cydA (Cytochrome bd-I ubiquinol oxidase subunit 1), Escherichia coli

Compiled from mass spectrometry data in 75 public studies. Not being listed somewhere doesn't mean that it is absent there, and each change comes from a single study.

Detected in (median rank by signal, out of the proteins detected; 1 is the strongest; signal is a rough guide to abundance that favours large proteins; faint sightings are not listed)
cultured cells (Escherichia coli with Piromyces finnis): rank 140 of 1600 (1 study)
cultured cells (Escherichia coli with Escherichia phage hildybeyeler): rank 210 of 2400 (1 study)
biofilm: rank 240 of 2100 (2 studies, 110 to 370)
cultured cells: rank 270 of 1700 (62 studies, middle half 170 to 530)
cultured cells (Escherichia coli with Escherichia virus T7): rank 520 of 2700 (1 study)
cultured cells (Escherichia coli with Eggerthella lenta): rank 580 of 1300 (1 study)
SNU-C5 cells (Homo sapiens with Escherichia coli): rank 5800 of 9100 (1 study)

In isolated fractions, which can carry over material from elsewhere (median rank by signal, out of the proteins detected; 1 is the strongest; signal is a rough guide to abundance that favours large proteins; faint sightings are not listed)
cultured cells, Tris/SDS-soluble fraction: rank 10 of 650 (1 study)
cultured cells, inclusion bodies: rank 14 of 1100 (1 study)
cultured cells, Tris/Triton X-100-soluble fraction: rank 17 of 820 (1 study)
cultured cells, membrane vesicles, gradient fraction 4: rank 31 of 2000 (1 study)
cultured cells, membrane vesicles, gradient fraction 5: rank 35 of 2000 (1 study)
cultured cells, membrane vesicles, gradient fraction 6: rank 35 of 2000 (1 study)
cultured cells, membrane vesicles, gradient fraction 3: rank 32 of 1600 (1 study)
cultured cells, membrane vesicles, gradient fraction 7: rank 53 of 2000 (1 study)
cultured cells, membranes: rank 52 of 1600 (2 studies, 47 to 56)
cultured cells, membrane vesicles, gradient fraction 2: rank 39 of 760 (1 study)
cultured cells, outer membrane: rank 31 of 400 (1 study)
cultured cells, membrane vesicles, gradient fraction 11: rank 83 of 1900 (1 study)
cultured cells, 50S ribosomal particles: rank 60 of 860 (1 study)
cultured cells, 40S particles: rank 67 of 1000 (1 study)
cultured cells, membrane vesicles, gradient fraction 8: rank 120 of 2000 (1 study)
cultured cells, membrane vesicles: rank 120 of 1500 (1 study)
cultured cells, 30S ribosomal particles: rank 100 of 1000 (1 study)
cultured cells, 20S particles: rank 120 of 1100 (1 study)
cultured cells, insoluble fraction: rank 170 of 2000 (2 studies, 6 to 320)
cultured cells, protein aggregates: rank 270 of 2400 (1 study)
cultured cells, soluble high molecular weight fraction: rank 410 of 1800 (1 study)

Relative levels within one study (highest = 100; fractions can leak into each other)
fractions of cultured cells: membrane vesicles, gradient fraction 4 100, membrane vesicles, gradient fraction 3 94, membrane vesicles, gradient fraction 5 77, membrane vesicles, gradient fraction 2 67, down to membrane vesicles 34
fractions of cultured cells: Tris/Triton X-100-soluble fraction 100, Tris/SDS-soluble fraction 72, Tris-soluble fraction 1

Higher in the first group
Escherichia coli K-12 cells | norvaline added vs no addition, editing-deficient IleRS with clpB deletion | 1.6-fold (n=4)
Escherichia coli K-12 cells | norvaline added vs no addition, editing-deficient IleRS | 1.5-fold (n=4)
Escherichia coli W3110 Δrha cells carrying a rhamnose-inducible expression vector, grown in LB | periplasmic hGH production (DsbA signal peptide) vs empty vector | 2.5-fold (n=3)
Escherichia coli W3110 Δrha cells carrying a rhamnose-inducible expression vector, grown in LB | periplasmic hGH production (Hbp signal peptide) vs empty vector | 4.2-fold (n=3)
Escherichia coli W3110 Δrha cells carrying a rhamnose-inducible expression vector, grown in LB | periplasmic hGH production (OmpA signal peptide) vs empty vector | 2.7-fold (n=3)
Escherichia coli W3110 Δrha cells carrying a rhamnose-inducible expression vector, grown in LB | periplasmic hGH production (PhoA signal peptide) vs empty vector | 2-fold (n=3)
Escherichia coli K-12 DH5α cells grown in M9LB medium | early stationary phase vs exponential phase | 2.6-fold (n=3)
Escherichia coli K-12 MG1655 cultures | lon E240K suppressor vs rnpA49 parent, both at 40 C | 1.5-fold (n=2)
engineered formatotrophic Escherichia coli K4 strains carrying the mevalonate pathway plasmid | K4M* strain vs K4e parental strain, during mevalonate production | 1.6-fold (n=4)
engineered formatotrophic Escherichia coli K4 strains carrying the mevalonate pathway plasmid | evolved K4Me1 vs K4e parental strain, during mevalonate production | 1.6-fold (n=4)
Escherichia coli cells grown in M9 minimal medium | glucose plus casamino acids vs glucose only, strain LY177 | quantified only in LY177 CAA (n=3)
cultured Escherichia coli K-12 MG1655 cells grown in LB broth | lyophilized vs flash-frozen cell pellets before bead-beating | 3.2-fold (n=5)
engineered E. coli strain MX203 cultures | 0.05 mM IPTG vs no IPTG, phaB plasmid | 2.4-fold (n=3)
engineered E. coli strain MX203 cultures | 0.5 mM IPTG vs no IPTG, phaB plasmid | 2-fold (n=3)
human SNU-C5 colorectal cancer cells | EPEC-0 infection (2 h) vs uninfected | 23-fold (n=2)
human SNU-C5 colorectal cancer cells | EPEC-1 infection (2 h) vs uninfected | 120-fold (n=2)
human SNU-C5 colorectal cancer cells | EPEC-2 infection (2 h) vs uninfected | 110-fold (n=2)
human SNU-C5 colorectal cancer cells | EPEC-1 TirAA infection (2 h) vs uninfected | 150-fold (n=2)

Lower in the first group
Escherichia coli MG1655 cells grown in LB | dnaKJ deletion vs wild type | 1.8-fold (n=2)
Escherichia coli MG1655 cells grown in LB | dnaKJ and lon deletion vs wild type | 1.6-fold (n=2)
uropathogenic Escherichia coli CFT073 cells grown in MOPS glucose minimal medium | fur deletion vs wild type, anaerobic growth | 2-fold (n=3)
Escherichia coli K-12 MG1655 cells grown in MOPS glucose minimal medium | aerobic vs anaerobic growth, wild type | 3-fold (n=3)
Escherichia coli K-12 cells growing in LB | 90 min outgrowth vs stationary phase (0 min) | 3.4-fold (n=2)
Escherichia coli ATCC 25922 grown to early stationary phase in Mueller-Hinton broth | nitroxoline-resistant mutant M10 vs wild type | 2.5-fold (n=4)
Escherichia coli K-12 MG1655 cultures | 5x rnpA49 amplification vs rnpA49 parent, both at 30 C | 1.3-fold (n=2)
Escherichia coli ATCC 25922 cells grown in LB to early stationary phase | corramycin (0.125x MIC) vs DMSO | 2.3-fold (n=4)

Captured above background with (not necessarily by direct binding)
anti-FLAG pull-downs of peptidisc-reconstituted membrane proteome from Escherichia coli K-12 cells | PpiD-SPA pull-down vs control pull-down | 4.3-fold (n=6)

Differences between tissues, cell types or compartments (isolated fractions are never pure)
Escherichia coli K-12 MG1655 cells grown in LB to early stationary phase | Tris/Triton X-100-soluble fraction vs Tris-soluble fraction | 1400-fold higher (n=3)
Escherichia coli K-12 MG1655 cells grown in LB to early stationary phase | Tris/SDS-soluble fraction vs Tris-soluble fraction | 740-fold higher (n=3)
Escherichia coli cultured cells | outer membrane vesicles vs parent whole bacteria | 22-fold lower (n=3)